# Tc00.1047053503865.60 Uncharacterized protein in Trypanosoma cruzi [Q4D6B6]

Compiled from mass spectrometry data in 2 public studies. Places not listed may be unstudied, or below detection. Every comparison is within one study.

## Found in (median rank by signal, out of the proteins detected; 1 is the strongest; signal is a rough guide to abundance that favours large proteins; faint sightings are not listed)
  cultured cells (Trypanosoma cruzi with Rattus norvegicus)	#1300 of 3100 (1 study)
  cultured cells	#1700 of 3300 (1 study)
  amastigotes	#3100 of 4700 (1 study)

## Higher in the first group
  amastigote vs epimastigote stage, in Trypanosoma cruzi CL Brener parasites: 3.2-fold (n=8)
  metacyclic trypomastigotes vs epimastigotes, in Trypanosoma cruzi Sylvio X10 metacyclic trypomastigotes purified from culture vs Trypanosoma cruzi Sylvio X10 epimastigotes from axenic culture: 2.6-fold (n=4)
  amastigotes vs epimastigotes, in Trypanosoma cruzi Sylvio X10 amastigotes purified from infected H9-C2 cardiomyocyte cultures vs Trypanosoma cruzi Sylvio X10 epimastigotes from axenic culture: 17-fold (n=4)
  cell-derived trypomastigotes vs epimastigotes, in Trypanosoma cruzi Sylvio X10 cell culture-derived trypomastigotes from infected H9-C2 cardiomyocyte cultures vs Trypanosoma cruzi Sylvio X10 epimastigotes from axenic culture: 15-fold (n=4)